## PA4504, Probable permease of ABC transporter in Pseudomonas aeruginosa [Q9HVR7]

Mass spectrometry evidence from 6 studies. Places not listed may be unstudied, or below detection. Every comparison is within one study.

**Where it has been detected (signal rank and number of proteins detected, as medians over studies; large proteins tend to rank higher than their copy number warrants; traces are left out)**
cultured cells (Pseudomonas aeruginosa with Pseudomonas phage WCHPA-P1) — rank 990 of 3400 (1 study)
cultured cells — rank 1200 of 3800 (5 studies, 820 to 2600)
cultured cells (Pseudomonas aeruginosa with Pseudomonas phage phiKZ) — rank 1300 of 3300 (1 study)